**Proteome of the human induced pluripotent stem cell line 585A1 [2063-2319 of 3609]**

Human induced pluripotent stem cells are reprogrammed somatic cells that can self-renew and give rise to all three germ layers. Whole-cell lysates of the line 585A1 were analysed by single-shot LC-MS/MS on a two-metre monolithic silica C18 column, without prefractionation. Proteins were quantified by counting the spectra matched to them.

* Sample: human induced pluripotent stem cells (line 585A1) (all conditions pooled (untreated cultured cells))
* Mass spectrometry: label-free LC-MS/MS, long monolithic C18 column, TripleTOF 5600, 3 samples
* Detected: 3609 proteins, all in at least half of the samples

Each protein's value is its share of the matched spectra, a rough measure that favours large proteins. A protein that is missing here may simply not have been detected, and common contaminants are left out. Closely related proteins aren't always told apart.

2063. Dehydrogenase/reductase SDR family member 1 (DHRS1)	93 ppm
2064. Telomeric repeat-binding factor 1 (TERF1)	93 ppm
2065. Choline transporter-like protein 2 (SLC44A2)	93 ppm
2066. Ras suppressor protein 1 (RSU1)	93 ppm
2067. 28S rRNA (uridine-N(3))-methyltransferase (SPOUT1)	93 ppm
2068. U1 small nuclear ribonucleoprotein A (SNRPA)	93 ppm
2069. Serine/threonine-protein phosphatase 4 catalytic subunit (PPP4C)	93 ppm
2070. Cytochrome c oxidase subunit 7C, mitochondrial (COX7C)	93 ppm
2071. Regulator of microtubule dynamics protein 3 (RMDN3)	93 ppm
2072. DNA-directed RNA polymerases I and III subunit RPAC1 (POLR1C)	93 ppm
2073. V-type proton ATPase 116 kDa subunit a 1 (ATP6V0A1)	93 ppm
2074. Ufm1-specific protease 2 (UFSP2)	93 ppm
2075. Integrin beta-5 (ITGB5)	93 ppm
2076. NADH dehydrogenase [ubiquinone] iron-sulfur protein 6, mitochondrial (NDUFS6)	93 ppm
2077. Arfaptin-1 (ARFIP1)	93 ppm
2078. 2-hydroxyacyl-CoA lyase 1 (HACL1)	91 ppm
2079. Superkiller complex protein 2 (SKIC2)	91 ppm
2080. DNA-directed RNA polymerase III subunit RPC1 (POLR3A)	91 ppm
2081. NADH dehydrogenase [ubiquinone] iron-sulfur protein 8, mitochondrial (NDUFS8)	91 ppm
2082. E3 ubiquitin/ISG15 ligase TRIM25 (TRIM25)	91 ppm
2083. Serine/threonine-protein phosphatase 6 regulatory subunit 3 (PPP6R3)	91 ppm
2084. Unconventional myosin-XVIIIa (MYO18A)	91 ppm
2085. DNA repair protein complementing XP-C cells (XPC)	91 ppm
2086. Serine/threonine-protein phosphatase 2A 65 kDa regulatory subunit A beta isoform (PPP2R1B)	91 ppm
2087. Vacuolar protein sorting-associated protein 45 (VPS45)	91 ppm
2088. Ethanolaminephosphotransferase 1 (SELENOI)	91 ppm
2089. Polycomb protein EED (EED)	91 ppm
2090. Protein disulfide-isomerase A5 (PDIA5)	91 ppm
2091. Galectin-1 (LGALS1)	91 ppm
2092. Zinc finger CCCH-type antiviral protein 1 (ZC3HAV1)	91 ppm
2093. Multiple coagulation factor deficiency protein 2 (MCFD2)	91 ppm
2094. Serine hydrolase BPHL (BPHL)	91 ppm
2095. Ubiquitin-like FUBI-ribosomal protein eS30 fusion protein (FAU)	91 ppm
2096. U3 small nucleolar ribonucleoprotein protein IMP4 (IMP4)	91 ppm
2097. Glycogen phosphorylase, liver form (PYGL)	91 ppm
2098. Actin-related protein 2/3 complex subunit 3 (ARPC3)	91 ppm
2099. Transducin-like enhancer protein 1 (TLE1)	91 ppm
2100. Ragulator complex protein LAMTOR2 (LAMTOR2)	91 ppm
2101. Transcription initiation factor IIE subunit beta (GTF2E2)	91 ppm
2102. Cytochrome b-c1 complex subunit 6, mitochondrial (UQCRH)	91 ppm
2103. Zinc transporter SLC39A7 (SLC39A7)	91 ppm
2104. Nucleolus and neural progenitor protein (NEPRO)	91 ppm
2105. Probable ATP-dependent RNA helicase DDX41 (DDX41)	91 ppm
2106. Scaffold attachment factor B2 (SAFB2)	91 ppm
2107. Sorting nexin-5 (SNX5)	91 ppm
2108. Sorbitol dehydrogenase (SORD)	91 ppm
2109. DNA-directed RNA polymerase I subunit RPA49 (POLR1E)	91 ppm
2110. Large ribosomal subunit protein uL11m (MRPL11)	91 ppm
2111. Apoptosis-associated speck-like protein containing a CARD (PYCARD)	91 ppm
2112. High mobility group protein HMGI-C (HMGA2)	91 ppm
2113. E3 ubiquitin-protein ligase UHRF2 (UHRF2)	90 ppm
2114. Nuclear cap-binding protein subunit 2 (NCBP2)	88 ppm
2115. Eukaryotic translation initiation factor 4E type 2 (EIF4E2)	88 ppm
2116. DNA-directed RNA polymerase, mitochondrial (POLRMT)	88 ppm
2117. Cilia- and flagella-associated protein 20 (CFAP20)	88 ppm
2118. Integrator complex subunit 6 (INTS6)	88 ppm
2119. Superkiller complex protein 3 (SKIC3)	88 ppm
2120. Striatin-3 (STRN3)	88 ppm
2121. Borealin (CDCA8)	88 ppm
2122. Branched-chain-amino-acid aminotransferase, mitochondrial (BCAT2)	88 ppm
2123. Dynein axonemal assembly factor 5 (DNAAF5)	88 ppm
2124. Acyl-CoA-binding protein (DBI)	88 ppm
2125. L-aminoadipate-semialdehyde dehydrogenase-phosphopantetheinyl transferase (AASDHPPT)	88 ppm
2126. Kunitz-type protease inhibitor 1 (SPINT1)	88 ppm
2127. Protein cholesin (CHLSN)	88 ppm
2128. HBS1-like protein (HBS1L)	88 ppm
2129. Myeloid-derived growth factor (MYDGF)	88 ppm
2130. Protein phosphatase methylesterase 1 (PPME1)	88 ppm
2131. Voltage-dependent calcium channel subunit alpha-2/delta-2 (CACNA2D2)	88 ppm
2132. General transcription factor IIF subunit 1 (GTF2F1)	88 ppm
2133. Exosome complex component CSL4 (EXOSC1)	88 ppm
2134. Receptor-type tyrosine-protein phosphatase F (PTPRF)	88 ppm
2135. Eukaryotic translation initiation factor 4E (EIF4E)	88 ppm
2136. Structural maintenance of chromosomes protein 5 (SMC5)	88 ppm
2137. V-type proton ATPase subunit G 1 (ATP6V1G1)	86 ppm
2138. GATOR2 complex protein MIOS (MIOS)	86 ppm
2139. Aflatoxin B1 aldehyde reductase member 2 (AKR7A2)	86 ppm
2140. Secernin-1 (SCRN1)	86 ppm
2141. CDKN2AIP N-terminal-like protein (CDKN2AIPNL)	86 ppm
2142. PHD finger protein 6 (PHF6)	86 ppm
2143. Collagen alpha-1(XVIII) chain (COL18A1)	86 ppm
2144. Y-box-binding protein 3 (YBX3)	86 ppm
2145. Elongin-C (ELOC)	85 ppm
2146. Proteasome assembly chaperone 1 (PSMG1)	85 ppm
2147. Pseudouridylate synthase 7 homolog (PUS7)	85 ppm
2148. Serine/threonine-protein phosphatase 1 regulatory subunit 10 (PPP1R10)	85 ppm
2149. Actin-related protein 2/3 complex subunit 1B (ARPC1B)	85 ppm
2150. WD repeat-containing protein 74 (WDR74)	85 ppm
2151. Large ribosomal subunit protein bL21m (MRPL21)	85 ppm
2152. 60S ribosomal export protein NMD3 (NMD3)	85 ppm
2153. Small ribosomal subunit protein bS1m (MRPS28)	85 ppm
2154. Cleavage and polyadenylation specificity factor subunit 4 (CPSF4)	85 ppm
2155. Electrogenic aspartate/glutamate antiporter SLC25A12, mitochondrial (SLC25A12)	85 ppm
2156. Large ribosomal subunit protein uL14m (MRPL14)	85 ppm
2157. NADH dehydrogenase [ubiquinone] 1 alpha subcomplex subunit 2 (NDUFA2)	85 ppm
2158. Ubiquitin-like domain-containing CTD phosphatase 1 (UBLCP1)	85 ppm
2159. LIM domain and actin-binding protein 1 (LIMA1)	85 ppm
2160. Asparaginyl-tRNA synthetase (NARS2)	85 ppm
2161. Histone deacetylase complex subunit SAP130 (SAP130)	85 ppm
2162. CCR4-NOT transcription complex subunit 7 (CNOT7)	85 ppm
2163. SWI/SNF-related matrix-associated actin-dependent regulator of chromatin subfamily D member 2 (SMARCD2)	85 ppm
2164. Triokinase/FMN cyclase (TKFC)	85 ppm
2165. General transcription factor IIE subunit 1 (GTF2E1)	85 ppm
2166. Procollagen-lysine,2-oxoglutarate 5-dioxygenase 2 (PLOD2)	83 ppm
2167. Adapter SH3BGRL (SH3BGRL)	83 ppm
2168. Serine/threonine-protein kinase PAK 1 (PAK1)	83 ppm
2169. Transmembrane emp24 domain-containing protein 5 (TMED5)	83 ppm
2170. Protein FAM98A (FAM98A)	83 ppm
2171. Syntaxin-binding protein 2 (STXBP2)	83 ppm
2172. Ras-related protein Rab-5A (RAB5A)	83 ppm
2173. Anaphase-promoting complex subunit 1 (ANAPC1)	83 ppm
2174. Glutathione S-transferase kappa 1 (GSTK1)	83 ppm
2175. Zinc finger protein 217 (ZNF217)	83 ppm
2176. Anoctamin-10 (ANO10)	83 ppm
2177. Syntaxin-16 (STX16)	83 ppm
2178. Cytochrome P450 26A1 (CYP26A1)	83 ppm
2179. Torsin-1A-interacting protein 1 (TOR1AIP1)	83 ppm
2180. Peptidyl-prolyl cis-trans isomerase E (PPIE)	83 ppm
2181. Peptidyl-prolyl cis-trans isomerase FKBP1A (FKBP1A)	83 ppm
2182. Ras-related protein Rap-2b (RAP2B)	83 ppm
2183. Nucleoside diphosphate kinase 3 (NME3)	83 ppm
2184. Alpha-N-acetylgalactosaminidase (NAGA)	83 ppm
2185. Integrator complex subunit 2 (INTS2)	83 ppm
2186. Calcium-transporting ATPase type 2C member 1 (ATP2C1)	83 ppm
2187. PALM2-AKAP2 fusion protein (PALM2AKAP2)	83 ppm
2188. Mitogen-activated protein kinase 1 (MAPK1)	83 ppm
2189. Small ubiquitin-related modifier 1 (SUMO1)	83 ppm
2190. Peptidyl-prolyl cis-trans isomerase FKBP5 (FKBP5)	83 ppm
2191. Calcium-regulated heat-stable protein 1 (CARHSP1)	83 ppm
2192. Eukaryotic initiation factor 4A-II (EIF4A2)	83 ppm
2193. Synaptosomal-associated protein 23 (SNAP23)	83 ppm
2194. Eukaryotic translation initiation factor 1 (EIF1)	83 ppm
2195. Mitochondrial import receptor subunit TOM7 homolog (TOMM7)	83 ppm
2196. WD repeat and FYVE domain-containing protein 1 (WDFY1)	83 ppm
2197. Tubulin alpha-4A chain (TUBA4A)	83 ppm
2198. NADH dehydrogenase [ubiquinone] iron-sulfur protein 4, mitochondrial (NDUFS4)	83 ppm
2199. Condensin complex subunit 3 (NCAPG)	83 ppm
2200. Mitogen-activated protein kinase kinase kinase kinase 4 (MAP4K4)	83 ppm
2201. PRA1 family protein 3 (ARL6IP5)	83 ppm
2202. L-xylulose reductase (DCXR)	83 ppm
2203. Programmed cell death protein 5 (PDCD5)	83 ppm
2204. Laminin subunit beta-2 (LAMB2)	83 ppm
2205. Putative lipid scramblase CLPTM1 (CLPTM1)	83 ppm
2206. Large ribosomal subunit protein mL46 (MRPL46)	83 ppm
2207. Large ribosomal subunit protein mL38 (MRPL38)	82 ppm
2208. Golgi-specific brefeldin A-resistance guanine nucleotide exchange factor 1 (GBF1)	81 ppm
2209. Haloacid dehalogenase-like hydrolase domain-containing protein 2 (HDHD2)	81 ppm
2210. Golgi resident protein GCP60 (ACBD3)	80 ppm
2211. Serine/threonine-protein phosphatase 2A 56 kDa regulatory subunit delta isoform (PPP2R5D)	80 ppm
2212. Zinc finger CCHC domain-containing protein 8 (ZCCHC8)	80 ppm
2213. Translin (TSN)	80 ppm
2214. NADH dehydrogenase [ubiquinone] 1 alpha subcomplex assembly factor 4 (NDUFAF4)	80 ppm
2215. Beta-glucuronidase (GUSB)	80 ppm
2216. Conserved oligomeric Golgi complex subunit 7 (COG7)	80 ppm
2217. Oligoribonuclease, mitochondrial (REXO2)	80 ppm
2218. Nurim (NRM)	80 ppm
2219. Huntingtin-interacting protein 1 (HIP1)	80 ppm
2220. Unhealthy ribosome biogenesis protein 2 homolog (URB2)	80 ppm
2221. SWI/SNF complex subunit SMARCC2 (SMARCC2)	80 ppm
2222. Mediator of RNA polymerase II transcription subunit 24 (MED24)	80 ppm
2223. Afamin (AFM)	80 ppm
2224. Adapter molecule crk (CRK)	80 ppm
2225. Baculoviral IAP repeat-containing protein 5 (BIRC5)	80 ppm
2226. Large ribosomal subunit protein bL28m (MRPL28)	80 ppm
2227. Clustered mitochondria protein homolog (CLUH)	80 ppm
2228. Pyruvate carboxylase, mitochondrial (PC)	80 ppm
2229. Ubiquilin-1 (UBQLN1)	80 ppm
2230. NSFL1 cofactor p47 (NSFL1C)	80 ppm
2231. LIM and SH3 domain protein 1 (LASP1)	80 ppm
2232. ATP-dependent RNA helicase DHX8 (DHX8)	80 ppm
2233. Nck-associated protein 1 (NCKAP1)	80 ppm
2234. Collagen alpha-1(VI) chain (COL6A1)	78 ppm
2235. Chromobox protein homolog 2 (CBX2)	78 ppm
2236. Ubiquitin-conjugating enzyme E2 E3 (UBE2E3)	78 ppm
2237. Anaphase-promoting complex subunit 5 (ANAPC5)	78 ppm
2238. Mitochondrial disaggregase (CLPB)	78 ppm
2239. Pre-mRNA-splicing regulator WTAP (WTAP)	78 ppm
2240. Ribosomal RNA-processing protein 7 homolog A (RRP7A)	78 ppm
2241. Histone-lysine N-methyltransferase NSD2 (NSD2)	78 ppm
2242. Zinc finger protein-like 1 (ZFPL1)	77 ppm
2243. DNA mismatch repair protein Msh3 (MSH3)	77 ppm
2244. Death domain-associated protein 6 (DAXX)	77 ppm
2245. Dolichyl-diphosphooligosaccharide--protein glycosyltransferase subunit MAGT1 (MAGT1)	77 ppm
2246. Eukaryotic translation initiation factor 3 subunit J (EIF3J)	77 ppm
2247. Proteasome activator complex subunit 4 (PSME4)	77 ppm
2248. Trafficking protein particle complex subunit 5 (TRAPPC5)	77 ppm
2249. Golgi SNAP receptor complex member 2 (GOSR2)	77 ppm
2250. E3 ubiquitin-protein ligase UHRF1 (UHRF1)	77 ppm
2251. Rab GDP dissociation inhibitor alpha (GDI1)	77 ppm
2252. Myosin phosphatase Rho-interacting protein (MPRIP)	77 ppm
2253. General transcription factor IIF subunit 2 (GTF2F2)	77 ppm
2254. Glycine cleavage system H protein, mitochondrial (GCSH)	77 ppm
2255. Ras-related protein Rab-3B (RAB3B)	77 ppm
2256. Arginase-2, mitochondrial (ARG2)	77 ppm
2257. NAD(P) transhydrogenase, mitochondrial (NNT)	77 ppm
2258. RNA binding motif protein, X-linked-like-1 (RBMXL1)	77 ppm
2259. POZ-, AT hook-, and zinc finger-containing protein 1 (PATZ1)	77 ppm
2260. Mitochondrial amidoxime-reducing component 1 (MTARC1)	77 ppm
2261. Cationic amino acid transporter 3 (SLC7A3)	77 ppm
2262. Tubulin alpha-1C chain (TUBA1C)	77 ppm
2263. GPI-anchor transamidase component GPAA1 (GPAA1)	77 ppm
2264. Eukaryotic translation initiation factor 4 gamma 3 (EIF4G3)	77 ppm
2265. Recombining binding protein suppressor of hairless (RBPJ)	77 ppm
2266. Mitochondrial import inner membrane translocase subunit Tim9 (TIMM9)	77 ppm
2267. Cysteine desulfurase (NFS1)	77 ppm
2268. Tyrosine-protein phosphatase non-receptor type 13 (PTPN13)	77 ppm
2269. Serine/threonine-protein kinase mTOR (MTOR)	75 ppm
2270. Calcium uptake protein 1, mitochondrial (MICU1)	75 ppm
2271. Glutathione S-transferase LANCL1 (LANCL1)	75 ppm
2272. Protein transport protein Sec23A (SEC23A)	75 ppm
2273. Calcium/calmodulin-dependent protein kinase type II subunit delta (CAMK2D)	75 ppm
2274. Ribosome-releasing factor 2, mitochondrial (GFM2)	75 ppm
2275. Heat shock factor-binding protein 1 (HSBP1)	75 ppm
2276. Ras-related GTP-binding protein C (RRAGC)	75 ppm
2277. Serine/threonine-protein kinase 24 (STK24)	75 ppm
2278. Lipid droplet-associated hydrolase (LDAH)	75 ppm
2279. Prolyl 3-hydroxylase 2 (P3H2)	75 ppm
2280. GPI-anchor transamidase component PIGT (PIGT)	75 ppm
2281. ATPase MORC2 (MORC2)	75 ppm
2282. Condensin-2 complex subunit G2 (NCAPG2)	75 ppm
2283. Cytochrome b-c1 complex subunit 9 (UQCR10)	75 ppm
2284. Dynein light chain Tctex-type 1 (DYNLT1)	75 ppm
2285. Large ribosomal subunit protein uL29m (MRPL47)	75 ppm
2286. V-type proton ATPase subunit D (ATP6V1D)	75 ppm
2287. S-methyl-5'-thioadenosine phosphorylase (MTAP)	75 ppm
2288. Dehydrogenase/reductase SDR family member 7 (DHRS7)	75 ppm
2289. Arylsulfatase K (ARSK)	75 ppm
2290. DNA-directed RNA polymerase II subunit RPB4 (POLR2D)	75 ppm
2291. LEM domain-containing protein 2 (LEMD2)	75 ppm
2292. Procathepsin L (CTSL)	75 ppm
2293. Sortilin (SORT1)	75 ppm
2294. Ragulator complex protein LAMTOR5 (LAMTOR5)	75 ppm
2295. HMG domain-containing protein 4 (HMGXB4)	75 ppm
2296. Kinetochore protein Spc24 (SPC24)	75 ppm
2297. Golgi reassembly-stacking protein 2 (GORASP2)	75 ppm
2298. Jupiter microtubule associated homolog 2 (JPT2)	75 ppm
2299. GTP:AMP phosphotransferase AK3, mitochondrial (AK3)	75 ppm
2300. Chromodomain-helicase-DNA-binding protein 1 (CHD1)	75 ppm
2301. Transcription factor BTF3 homolog 4 (BTF3L4)	75 ppm
2302. Transcriptional repressor p66-alpha (GATAD2A)	75 ppm
2303. Uncharacterized protein KIAA2013 (KIAA2013)	75 ppm
2304. Enoyl-[acyl-carrier-protein] reductase, mitochondrial (MECR)	75 ppm
2305. Mitochondrial import inner membrane translocase subunit Tim8 A (TIMM8A)	75 ppm
2306. Ribosomal oxygenase 1 (RIOX1)	75 ppm
2307. Renin receptor (ATP6AP2)	75 ppm
2308. RNA polymerase-associated protein RTF1 homolog (RTF1)	75 ppm
2309. Large ribosomal subunit protein mL45 (MRPL45)	75 ppm
2310. CD59 glycoprotein (CD59)	75 ppm
2311. Probable U3 small nucleolar RNA-associated protein 11 (UTP11)	75 ppm
2312. WD repeat-containing protein 46 (WDR46)	72 ppm
2313. Epimerase family protein SDR39U1 (SDR39U1)	72 ppm
2314. Lysosomal acid glucosylceramidase (GBA1)	72 ppm
2315. G2/mitotic-specific cyclin-B1 (CCNB1)	72 ppm
2316. PAX3- and PAX7-binding protein 1 (PAXBP1)	72 ppm
2317. Mitofusin-2 (MFN2)	72 ppm
2318. Ubiquitin-like modifier-activating enzyme 6 (UBA6)	72 ppm
2319. Methylosome subunit pICln (CLNS1A)	72 ppm